# Ras-related protein Rab-27B (RAB27B), Homo sapiens (entries 1 to 204 of 409)

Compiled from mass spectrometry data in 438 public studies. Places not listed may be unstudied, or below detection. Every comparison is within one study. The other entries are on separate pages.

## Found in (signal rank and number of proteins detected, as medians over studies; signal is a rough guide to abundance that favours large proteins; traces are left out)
• skin-derived mast cells; #82 of 4100 (1 study)
• blood platelets; #76 of 2600 (4 studies, 59 to 190)
• skin mast cells; #94 of 2900 (1 study)
• platelets; #120 of 3100 (7 studies, 83 to 340)
• adipose tissue mast cells; #130 of 3000 (1 study)
• seminal plasma; #78 of 780 (1 study)
• middle temporal gyrus; #260 of 3200 (1 study)
• mammary xenograft tumor (Homo sapiens with Mus musculus); #440 of 8100 (1 study)
• MFM223 and MDA-MB-231 cells; #470 of 6900 (1 study)
• semen; #200 of 1300 (2 studies, 150 to 260)
• pheochromocytoma cells; #400 of 3600 (1 study)
• thrombus; #300 of 1800 (2 studies, 170 to 420)
• white blood cells; #340 of 2100 (2 studies, 300 to 370)
• blood; #460 of 3400 (1 study)
• blood serum; #340 of 1300 (1 study)
• mural thrombus; #450 of 1700 (1 study)
• occipital artery; #710 of 4200 (1 study)
• peripheral blood mononuclear cells; #890 of 6300 (3 studies, 160 to 1700)
• red blood cells; #260 of 520 (2 studies, 210 to 310)
• U-87 MG cells; #840 of 5200 (4 studies, 580 to 1700)
• H441 cells; #1100 of 7600 (3 studies, 720 to 1200)
• prostate; #630 of 2500 (3 studies, 520 to 800)
• HEL cells; #930 of 5500 (1 study)
• organotypic epidermis; #1100 of 6700 (1 study)
• bile duct; #890 of 4600 (1 study)
• temporal cortex; #980 of 4800 (2 studies, 490 to 1500)
• pancreas; #1200 of 6200 (3 studies, 590 to 2100)
• MIA PaCa-2 cells; #1200 of 5200 (10 studies, middle half 980 to 1500)
• skin organoid epidermis; #1400 of 7100 (1 study)
• pericytes; #1400 of 6500 (1 study)
• TEX cells; #1500 of 6800 (1 study)
• HPAF-II cells; #1100 of 3800 (2 studies, 710 to 1500)
• A549 cells (Homo sapiens with Influenza A virus); #1500 of 7100 (4 studies, 1300 to 2800)
• RERF-LC-KJ cells; #1000 of 3300 (1 study)
• leukemic stem/progenitor cells; #1600 of 7800 (1 study)
• prostate cancer organoids; #1600 of 7100 (1 study)
• VCaP cells; #1500 of 6300 (2 studies, 1400 to 1600)
• patient-derived tumoroids; #1600 of 6600 (1 study)
• stratum corneum; #1200 of 3500 (1 study)
• pericytes (Homo sapiens with Severe acute respiratory syndrome coronavirus 2); #1600 of 6500 (1 study)
• leukocytes; #600 of 880 (1 study)
• vertebra bone marrow; #1500 of 5400 (1 study)
• sperm; #1200 of 3300 (8 studies, middle half 410 to 1500)
• KG-1 cells; #1600 of 6000 (1 study)
• ocular surface; #820 of 1600 (1 study)
• KG-1a cells; #1600 of 6000 (1 study)
• MCF7 and T47D cells; #1800 of 7400 (1 study)
• pericytes (Homo sapiens with Human immunodeficiency virus 1 with Severe acute respiratory syndrome coronavirus 2); #1700 of 6500 (1 study)
• esophagus; #1400 of 4600 (4 studies, 590 to 2000)
• mobilized peripheral blood CD34+ cells; #1900 of 8300 (1 study)
• cholangiocytes; #1900 of 7500 (1 study)
• AML cells; #1600 of 5400 (2 studies, 1400 to 1800)
• pancreatic cancer cell lines; #1300 of 3500 (1 study)
• temporal lobe; #1400 of 3800 (1 study)
• prefrontal cortex; #2100 of 8500 (1 study)
• tear fluid; #1200 of 2700 (4 studies, 1100 to 1300)
• lung adenocarcinoma cells; #1900 of 7100 (2 studies, 1100 to 2700)
• craniopharyngioma; #1400 of 3600 (1 study)
• BT-474 cells; #1800 of 6100 (3 studies, 1600 to 2900)
• pancreatic tumor epithelium; #1300 of 3200 (1 study)
• neutrophils; #1600 of 5000 (1 study)
• pancreatic stroma; #1700 of 5300 (1 study)
• ABC-1 cells; #1400 of 3300 (1 study)
• DKFZ-BT66 cells; #1800 of 5700 (1 study)
• esophageal epithelium; #1200 of 2500 (1 study)
• DLD-1 cells; #1600 of 4600 (5 studies, 440 to 2800)
• HEL92.1.7 cells; #1900 of 5800 (1 study)
• melanoma tumor; #1300 of 2700 (1 study)
• temporal artery; #1600 of 4200 (1 study)
• HCCLM3 cells; #2000 of 5800 (1 study)
• adrenal medulla; #1300 of 2400 (1 study)
• colon goblet cells; #2100 of 6800 (1 study)
• MCF10A cells; #2100 of 6300 (7 studies, 1000 to 3800)
• breast tumor; #1800 of 4600 (5 studies, 800 to 2500)
• CD34+ bone marrow cells; #1700 of 4100 (1 study)
• glioblastoma stem cells; #1300 of 2500 (1 study)
• LNCaP AI cells; #2200 of 6700 (1 study)
• amygdala; #1100 of 1700 (1 study)
• vertebra; #2100 of 5700 (1 study)
• intestinal epithelial cell monolayers; #2000 of 5500 (1 study)
• monocytes; #1600 of 3200 (2 studies, 780 to 2300)
• frontal cortex; #1700 of 3900 (4 studies, 1400 to 2500)
• EBC-1 cells; #2300 of 7100 (1 study)
• HT-1080 cells; #2200 of 6600 (4 studies, 1000 to 2800)
• iPSC-derived astrocytes; #2300 of 6800 (3 studies, 1000 to 2900)
• hippocampus; #1800 of 4200 (3 studies, 1600 to 3100)
• A549 cells; #2300 of 6300 (26 studies, middle half 1700 to 2700)
• OE19 cells; #1600 of 3200 (1 study)
• cerebral cortex; #2100 of 5500 (4 studies, 1400 to 2900)
• colorectal cancer organoids; #2300 of 6400 (1 study)
• exocrine pancreas parenchyma; #2200 of 5900 (1 study)
• parietal cortex; #1800 of 3700 (1 study)
• skin; #1600 of 3200 (8 studies, middle half 1000 to 2200)
• DKFZ-BT40 cells; #2200 of 5600 (1 study)
• breast cell lines; #1400 of 2300 (1 study)
• bronchial epithelial cells; #2000 of 4600 (2 studies, 1200 to 2700)
• honeycomb cyst airway; #1700 of 3500 (1 study)
• intestinal organoid monolayers (Homo sapiens with microbial community); #2300 of 6300 (1 study)
• pancreatic islets; #2000 of 4700 (1 study)
• intermediate monocytes; #1900 of 4100 (1 study)
• A549 cells (Homo sapiens with Influenza B virus); #2200 of 5300 (1 study)
• substantia nigra; #2100 of 5000 (2 studies)
• cultured breast cell line; #2500 of 6900 (1 study)
• pelvis bone marrow; #2200 of 5500 (1 study)
• AML blasts; #2300 of 5800 (2 studies, 2200 to 2400)
• Calu-3 cells; #2700 of 7400 (2 studies, 2600 to 2800)
• pancreatic duct-like organoids; #2200 of 5200 (2 studies, 1300 to 3100)
• white matter; #2600 of 6900 (1 study)
• HFFF-TERT fibroblasts (Homo sapiens with Vaccinia virus); #2400 of 5800 (1 study)
• SCC61 cells; #1800 of 3300 (1 study)
• enteroids; #2500 of 6300 (1 study)
• HFFF-TERT fibroblasts; #2400 of 5700 (1 study)
• HBEC3-KT cells; #2200 of 4600 (1 study)
• MCF-7 cells; #2400 of 5900 (21 studies, middle half 1300 to 3800)
• epithelium overlying fibroblastic foci; #1600 of 2500 (1 study)
• PC-3 cells; #2700 of 6900 (7 studies, 1600 to 3400)
• transplanted colon organoids; #2200 of 4700 (1 study)
• cytotrophoblast progenitor cells; #1800 of 2900 (1 study)
• pancreatic tumor; #3000 of 8200 (2 studies, 2600 to 3300)
• Calu-3 cells (Homo sapiens with Severe acute respiratory syndrome coronavirus 2); #2800 of 7400 (4 studies, 1200 to 3600)
• iPSC-derived macrophages; #3100 of 9100 (1 study)
• subcutaneous adipose tissue; #2300 of 4800 (2 studies, 1200 to 3300)
• T cells; #2300 of 4700 (2 studies, 1700 to 2800)
• A549 cells (Homo sapiens with Severe acute respiratory syndrome coronavirus 2); #2000 of 3600 (3 studies, 1900 to 2400)
• alveolar type 2 epithelial cells; #1700 of 2600 (1 study)
• exocrine pancreas; #2500 of 5800 (2 studies, 2400 to 2700)
• epidermis; #1700 of 2600 (1 study)
• head and neck squamous cell carcinoma tumor; #3200 of 9200 (1 study)
• melanoma; #2600 of 6100 (2 studies, 1200 to 4100)
• N/TERT-1 keratinocytes; #2800 of 6900 (1 study)
• olfactory mucosa; #2000 of 3300 (1 study)
• urothelial cells (Homo sapiens with BK polyomavirus); #3000 of 7500 (1 study)
• breast; #2800 of 6600 (2 studies, 2300 to 3300)
• peripheral blood leukemia cells; #2600 of 5600 (3 studies, 1300 to 2600)
• urinary bladder; #2300 of 4600 (1 study)
• HFF-1 cells (Homo sapiens with Human betaherpesvirus 5); #2500 of 5100 (1 study)
• colorectal tumor; #3100 of 8000 (2 studies, 1200 to 5000)
• urothelial tumor cells; #2100 of 3700 (1 study)
• dentate gyrus; #2400 of 4900 (1 study)
• bronchial epithelial cells (Homo sapiens with Severe acute respiratory syndrome-related coronavirus); #2600 of 5400 (1 study)
• rectal cancer; #2200 of 4000 (1 study)
• urothelial cells; #3000 of 7500 (1 study)
• brain; #2400 of 4500 (2 studies, 1500 to 3200)
• liver sinusoidal endothelial cells; #2900 of 6800 (1 study)
• skull; #2500 of 5100 (1 study)
• skull bone marrow; #2300 of 4300 (1 study)
• BLM cells; #3100 of 7700 (1 study)
• A549-hACE2 cells (Homo sapiens with Severe acute respiratory syndrome coronavirus 2); #2900 of 6700 (1 study)
• HSMM-C3 cells; #2300 of 4100 (1 study)
• bone marrow plasma cells; #2800 of 5900 (1 study)
• NCI-H292 cells; #2800 of 6000 (1 study)
• BT-549 cells; #3000 of 7000 (3 studies, 570 to 3800)
• LM2 cells; #3100 of 7400 (1 study)
• peripheral blood AML blasts; #2700 of 5500 (1 study)
• keratinocytes; #2400 of 4300 (1 study)
• lung tumor; #3000 of 6600 (3 studies, 1900 to 3100)
• trophectoderm stem cells; #2000 of 3000 (1 study)
• A549-hACE2 cells; #3000 of 6700 (1 study)
• SCaBER cells; #2700 of 5400 (1 study)
• coronary artery smooth muscle cells; #2300 of 3800 (1 study)
• jejunal enteroids; #3100 of 6700 (1 study)
• entorhinal cortex; #2600 of 4800 (1 study)
• Huh7 cells; #3100 of 6800 (4 studies, 1100 to 5500)
• colon; #2500 of 4400 (3 studies, 1800 to 4300)
• MDA-MB-468 cells; #3000 of 6200 (4 studies, 1900 to 5300)
• H460 cells; #2100 of 3000 (1 study)
• pelvis; #2800 of 5400 (1 study)
• urothelial tumoroids; #2300 of 3800 (1 study)
• skeletal muscle myotubes; #2200 of 3400 (2 studies, 2200 to 2300)
• perirhinal cortex; #2700 of 4900 (1 study)
• Capan-2 cells; #2700 of 4900 (1 study)
• mesenchymal stem cells; #3200 of 6800 (1 study)
• spleen; #2200 of 3200 (1 study)
• HT-29 cells; #3800 of 9400 (2 studies, 3400 to 4200)
• valve interstitial cells; #3400 of 7600 (1 study)
• HaCaT cells; #3300 of 7100 (4 studies, 970 to 3700)
• HFFF-TERT fibroblasts (Homo sapiens with human cytomegalovirus); #3400 of 7300 (1 study)
• SUM159PT cells; #3000 of 5500 (1 study)
• lung; #2700 of 4700 (5 studies, 1700 to 4000)
• HPAC cells; #3100 of 6100 (1 study)
• TT cells; #3600 of 8100 (1 study)
• jejunal mucosa; #3200 of 6400 (1 study)
• K562 cells; #3600 of 7900 (4 studies, 1400 to 4900)
• bronchial epithelial cells (Homo sapiens with Severe acute respiratory syndrome coronavirus 2); #3000 of 5400 (1 study)
• giant cell tumor of bone cells; #3400 of 7000 (1 study)
• LS174T cells; #3200 of 6000 (1 study)
• iPSC-derived dopaminergic neurons; #3800 of 8800 (1 study)
• premotor cortex; #2500 of 3700 (1 study)
• cancer cell lines; #3400 of 6600 (1 study)
• RH36 cells; #2700 of 4300 (1 study)
• peripheral blood leukocytes; #2700 of 4100 (1 study)
• LM3 cells; #3000 of 5300 (1 study)
• CA1 region of hippocampus; #3100 of 5300 (1 study)
• prostate cancer cells; #3800 of 8400 (2 studies, 2800 to 4800)
• NCI-H1975 cells; #3700 of 7900 (1 study)
• SU.86.86 cells; #3800 of 7900 (1 study)
• OECM-1 cells; #3400 of 6700 (1 study)
• limbal epithelial stem cells; #2700 of 4100 (1 study)
• LS180 cells; #4400 of 11000 (1 study)
• A431 cells; #3300 of 6200 (2 studies, 2200 to 4500)
• SH-SY5Y cells; #4000 of 8600 (4 studies, 3800 to 6100)
• nasal mucosa; #2700 of 4000 (1 study)
• monocyte-derived macrophages; #2900 of 4300 (1 study)
• liver; #3700 of 7000 (3 studies, 1600 to 4000)